# CCN family member 3 (Ccn3), Rattus norvegicus

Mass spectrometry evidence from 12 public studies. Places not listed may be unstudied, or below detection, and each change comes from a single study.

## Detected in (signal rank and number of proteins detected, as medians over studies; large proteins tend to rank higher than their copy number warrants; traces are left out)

- cerebrospinal fluid; #240 of 730 (2 studies, 220 to 250)
- bone marrow mesenchymal stromal cells; #1600 of 7300 (1 study)
- colon; #1200 of 1800 (1 study)
- hippocampus; #3600 of 7100 (2 studies, 2700 to 4400)

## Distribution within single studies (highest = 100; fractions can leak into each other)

- angiotumoroids 100, tumor cell spheroids 30, microvascular fragment spheroids 15

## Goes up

- angiotumoroid (tumor cells plus microvascular fragments) vs tumor cell spheroid, in angiotumoroids of primary rat breast tumor cells co-cultured with adipose-derived microvascular fragments in low-attachment culture vs spheroids of primary rat breast tumor cells grown in low-attachment culture: 3.3-fold (n=4)
- angiotumoroid (tumor cells plus microvascular fragments) vs microvascular fragment spheroid, in angiotumoroids of primary rat breast tumor cells co-cultured with adipose-derived microvascular fragments in low-attachment culture vs spheroids of rat adipose-derived microvascular fragments grown in low-attachment culture: 6.7-fold (n=4)
- NHE6 knockout vs wild type, in hippocampus of 8.5-month-old male rats: 1.3-fold (n=7)
- pregnancy (day 18 of gestation) vs non-pregnant, in liver of adult female Wistar rats: quantified only in pregnant (n=7)
- 6 h after oleic acid vs before treatment, in lung tissue of rats: 2.5-fold (n=3)
- iE-DAP (24 h) vs untreated, in rat alveolar macrophage NR8383 cells: 4.7-fold (n=4)

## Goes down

- bile acid diet (1% w/w, 10 days) vs control diet, in colonic epithelial cells isolated from male Wistar Munich rats: 1.4-fold (n=5)
- iE-DAP with CDX vs iE-DAP alone, in rat alveolar macrophage NR8383 cells: 2-fold (n=4)

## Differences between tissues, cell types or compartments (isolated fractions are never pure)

- defect callus with scaffold vs contralateral bone, non-diabetic rats, 21 days, in femoral bone tissue of rats: 2.2-fold higher (n=4)
- defect callus with scaffold vs contralateral bone, diabetic rats, 21 days, in femoral bone tissue of rats: 3.7-fold higher (n=4)